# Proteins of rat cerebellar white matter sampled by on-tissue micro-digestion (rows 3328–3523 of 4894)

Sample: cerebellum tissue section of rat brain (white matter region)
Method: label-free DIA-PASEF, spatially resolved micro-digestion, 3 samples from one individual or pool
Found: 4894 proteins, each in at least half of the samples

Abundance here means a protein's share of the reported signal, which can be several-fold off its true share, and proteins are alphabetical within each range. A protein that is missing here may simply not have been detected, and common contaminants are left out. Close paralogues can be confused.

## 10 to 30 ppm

| Gene | Protein |
| --- | --- |
| Abcf3 | ATP-binding cassette sub-family F member 3 |
| Acad11 | Acyl-CoA dehydrogenase family member 11 |
| Acap2 | Arf-GAP with coiled-coil, ANK repeat and PH domain-containing protein 2 |
| Acox1 | Peroxisomal acyl-coenzyme A oxidase 1 |
| Akap7 | A-kinase anchor protein 7 isoforms delta and gamma |
| Akt2 | RAC-beta serine/threonine-protein kinase |
| Alg5 | Dolichyl-phosphate beta-glucosyltransferase |
| Arb2a | ARB2 cotranscriptional regulator A |
| Arhgap39 | Rho GTPase-activating protein 39 |
| Arhgap6 | Rho GTPase activating protein 6 |
| Arhgef1 | Rho guanine nucleotide exchange factor 1 |
| Arih2 | E3 ubiquitin-protein ligase ARIH2 |
| Arl1 | ADP-ribosylation factor-like protein 1 |
| Armt1 | Damage-control phosphatase ARMT1 |
| Arpc1b | Actin-related protein 2/3 complex subunit 1B |
| Bcs1l | Mitochondrial chaperone BCS1 |
| Bnip3l | Bnip3l protein |
| Cbr4 | 3-oxoacyl-[acyl-carrier-protein] reductase |
| Cbx5 | Chromobox homolog 5 (Drosophila HP1a) (Predicted), isoform CRA_a |
| Ccz1 | CCZ1 homolog, vacuolar protein trafficking and biogenesis associated |
| Cdc23 | Cell division cycle protein 23 homolog |
| Cdc37l1 | Hsp90 co-chaperone Cdc37-like 1 |
| Cetn2 | Centrin 2, isoform CRA_a |
| Clybl | Citramalyl-CoA lyase, mitochondrial |
| Commd7 | COMM domain containing 7, isoform CRA_a |
| Cope | Coatomer subunit epsilon |
| Cox19 | Cytochrome c oxidase assembly protein COX19 |
| Crbn | Protein cereblon |
| Cwf19l1 | CWF19-like protein 1 |
| Dbndd1 | Dysbindin domain-containing protein 1 |
| Dctn6 | Dynactin subunit 6 |
| Dennd11 | DENN domain-containing protein 11 |
| Derl1 | Derlin |
| Dhrs4 | Dehydrogenase/reductase SDR family member 4 |
| Dlgap3 | Disks large-associated protein 3 |
| Dmxl1 | DmX-like protein 1 |
| Dnajb6 | DnaJ homolog subfamily B member 6 |
| Dnajc7 | DnaJ homolog subfamily C member 7 |
| Dock7 | Dedicator of cytokinesis 7 |
| Dpp9 | dipeptidyl-peptidase IV |
| Drg1 | Developmentally-regulated GTP-binding protein 1 |
| Ears2 | Nondiscriminating glutamyl-tRNA synthetase EARS2, mitochondrial |
| Eif3i | Eukaryotic translation initiation factor 3 subunit I |
| Eif4a3 | Eukaryotic initiation factor 4A-III |
| Enah | Protein enabled homolog |
| Epb42 | Protein 4.2 |
| Ephb1 | Ephrin type-B receptor 1 |
| Ethe1 | Persulfide dioxygenase ETHE1, mitochondrial |
| Fads1 | Acyl-CoA (8-3)-desaturase |
| Fam136a | Protein FAM136A |
| Frmd4a | FERM domain containing 4A |
| Frrs1l | DOMON domain-containing protein FRRS1L |
| Fryl | FRY like transcription coactivator |
| Fth1 | Ferritin heavy chain |
| G6pc1 | Proteasome activator complex subunit 3 |
| Gabrb3 | Gamma-aminobutyric acid receptor subunit beta-3 |
| Gas2l1 | Growth arrest-specific 2 like 1 (Predicted), isoform CRA_b |
| Gda | Guanine deaminase |
| Gdpgp1 | GDP-D-glucose phosphorylase 1 |
| Get4 | Sad1 and UNC84 domain containing 1 |
| Gfm2 | Ribosome-releasing factor 2, mitochondrial |
| Gnb4 | Guanine nucleotide-binding protein subunit beta-4 |
| Golga4 | Golgin subfamily A member 4 |
| Golga5 | Golgin subfamily A member 5 |
| Gpr162 | G protein-coupled receptor 162 (Predicted) |
| Grb14 | Growth factor receptor-bound protein 14 |
| Hdac4 | Histone deacetylase 4 |
| Hdgfl3 | Hepatoma-derived growth factor-related protein 3 |
| Hexa | Beta-hexosaminidase subunit alpha |
| Hsd17b11 | Estradiol 17-beta-dehydrogenase 11 |
| Irs2 | Insulin receptor substrate 2 |
| Jak1 | Tyrosine-protein kinase |
| Kdm5a | [histone H3]-trimethyl-L-lysine(4) demethylase |
| Larp6 | La ribonucleoprotein domain family, member 6 (Predicted) |
| Lclat1 | Similar to lysocardiolipin acyltransferase isoform 1 (Predicted) |
| Lipe | Hormone-sensitive lipase |
| Lrrc49 | Leucine-rich repeat-containing protein 49 |
| Lsp1 | Lymphocyte-specific protein 1 |
| Map4k2 | Mitogen-activated protein kinase kinase kinase kinase |
| Mbnl2 | Muscleblind-like protein 2 |
| Med24 | Mediator of RNA polymerase II transcription subunit 24 |
| Mgrn1 | E3 ubiquitin-protein ligase MGRN1 |
| Mical1 | [F-actin]-monooxygenase MICAL1 |
| Micu1 | Calcium uptake protein 1, mitochondrial |
| Mmab | Metabolism of cobalamin associated B |
| Mras | Ras-related protein M-Ras |
| Mrps17 | Small ribosomal subunit protein uS17m |
| Mtmr10 | Myotubularin-related protein 10 |
| Mtus2 |  |
| Myh11 | Myosin-11 |
| Nagk | N-acetyl-D-glucosamine kinase |
| Nav1 | Neuron navigator 1 |
| Ncbp2 | Nuclear cap-binding protein subunit 2 |
| Nck2 | Cytoplasmic protein |
| Ncln | BOS complex subunit NCLN |
| Ncoa1 | Nuclear receptor coactivator |
| Necab2 | N-terminal EF-hand calcium-binding protein 2 |
| Negr1 | Neuronal growth regulator 1 |
| Nfia | Nuclear factor 1 A-type |
| Nkiras1 | NFKB inhibitor interacting Ras-like 1 |
| Nploc4 | Nuclear protein localization protein 4 homolog |
| Nrbp1 | Nuclear receptor-binding protein |
| Nrcam | Neuronal cell adhesion molecule |
| Nrk | non-specific serine/threonine protein kinase |
| Nrp1 | Neuropilin-1 |
| Nub1 | NEDD8 ultimate buster 1 |
| Ocrl | Inositol polyphosphate 5-phosphatase OCRL |
| Opcml | Opioid-binding protein/cell adhesion molecule |
| Osbpl8 | Oxysterol-binding protein |
| Pank1 | pantothenate kinase |
| Pcdh1 | Protocadherin 1 |
| Pcdh9 | Protocadherin 9 |
| Pde1c | Dual specificity calcium/calmodulin-dependent 3',5'-cyclic nucleotide phosphodiesterase 1C |
| Pgbd5 | PiggyBac transposable element derived 5 |
| Pgs1 | CDP-diacylglycerol--glycerol-3-phosphate 3-phosphatidyltransferase |
| Phactr2 | Phosphatase and actin regulator 2 |
| Pitpnb | Phosphatidylinositol transfer protein beta isoform |
| Pitpnc1 |  |
| Pitpnm2 | Phosphatidylinositol transfer protein, membrane-associated 2 |
| Pkn1 | Serine/threonine-protein kinase N1 |
| Polr2a | DNA-directed RNA polymerase subunit |
| Ppil1 | Peptidyl-prolyl cis-trans isomerase |
| Ppp1r1a | Protein phosphatase 1 regulatory subunit 1A |
| Ppp2r5c |  |
| Ppp6r2 | Protein phosphatase 6, regulatory subunit 2 |
| Prickle2 |  |
| Prkag1 | 5'-AMP-activated protein kinase subunit gamma-1 |
| Ptp4a2 | Protein tyrosine phosphatase type IVA 2 |
| Ptpn9 | Tyrosine-protein phosphatase non-receptor type 9 |
| Ptprf | Receptor-type tyrosine-protein phosphatase F |
| Q7M0B6 | glutathione transferase |
| Rab31 | Ras-related protein Rab-31 |
| Rab6b | Ras-related protein Rab-6B |
| Ralgdsl3 | Ral guanine nucleotide dissociation stimulator-like 3 (Predicted), isoform CRA_a |
| Rapgef1 | Rap guanine nucleotide exchange factor 1 |
| Rbsn | Zinc finger, FYVE domain containing 20 (Predicted) |
| Rcc2 | Protein RCC2 |
| rCG_63091 | Histone H2B |
| Rdh13 | NADP-retinol dehydrogenase |
| Reln | Reelin |
| Retreg3 | RETREG1-3/ARL6IP-like N-terminal reticulon-homology domain-containing protein |
| RGD1563257_predicted | Ubiquitin-conjugating enzyme E2 H |
| Ric8a | Chaperone Ric-8A |
| Rps19 | Small ribosomal subunit protein eS19 |
| Rps6ka4 | Ribosomal protein S6 kinase |
| Sart1 | U4/U6.U5 tri-snRNP-associated protein 1 |
| Sat2 | Spermidine/spermine N1-acetyltransferase family member 2 |
| Scyl2 | SCY1-like protein 2 |
| Sf3a2 | Splicing factor 3A subunit 2 |
| Slc12a9 | Solute carrier family 12 member 9 |
| Slc20a1 | Sodium-dependent phosphate transporter 1 |
| Smarce1 | SWI/SNF-related matrix-associated actin-dependent regulator of chromatin subfamily E member 1 |
| Snx9 | Sorting nexin 9 |
| Sorcs2 | VPS10 domain-containing receptor SorCS2 |
| Sorl1 | Sortilin-related receptor |
| Sqstm1 | Sequestosome-1 |
| Srpra | Signal recognition particle receptor subunit alpha |
| Srrt | Arsenite-resistance protein 2 |
| Ssr4 | Translocon-associated protein subunit delta |
| Stat2 | Signal transducer and activator of transcription |
| Stat3 | Signal transducer and activator of transcription 3 |
| Stk11 | Serine/threonine-protein kinase STK11 |
| Supt16h | FACT complex subunit |
| Taok2 | Serine/threonine-protein kinase TAO2 |
| Tapt1 | Transmembrane anterior posterior transformation 1 |
| Tdrkh | Tudor and KH domain-containing protein |
| Tes | Testin |
| Thnsl1 | Threonine synthase-like 1 |
| Tk2 | Thymidine kinase 2, mitochondrial |
| Tma7 |  |
| Tmed8 |  |
| Tmem237 | Transmembrane protein 237 |
| Tp53rka | non-specific serine/threonine protein kinase |
| Trim32 | E3 ubiquitin-protein ligase TRIM32 |
| Tsc2 | Tuberin |
| Tubgcp2 | Gamma-tubulin complex component |
| Txndc5 | protein disulfide-isomerase |
| Txnl4b | Thioredoxin-like protein |
| Txnrd2 | Thioredoxin reductase 2, mitochondrial |
| Uck1 | Uridine-cytidine kinase |
| Uqcc2 | Ubiquinol-cytochrome-c reductase complex assembly factor 2 |
| Usp32 | Ubiquitin carboxyl-terminal hydrolase 32 |
| Vps18 | Vacuolar protein sorting-associated protein 18 homolog |
| Vps28 | Vacuolar protein sorting-associated protein 28 homolog |
| Vps33a | Vacuolar protein sorting-associated protein 33A |
| Vps35l | VPS35 endosomal protein-sorting factor-like |
| Vps37b | Vacuolar protein sorting 37B (Yeast) (Predicted), isoform CRA_b |
| Vti1a | Vesicle transport through interaction with t-SNAREs homolog 1A |
| Wdr41 | WD repeat-containing protein 41 |
| Wdr54 | WD repeat domain 54 |
| Wwox | WW domain-containing oxidoreductase |
| Wwp1 |  |
| Yap1 | Transcriptional coactivator YAP1 |
| Zfp638 | Zinc finger protein 638 |
| Zpr1 | Zinc finger protein ZPR1 |
| Zranb2 | Zinc finger Ran-binding domain-containing protein 2 |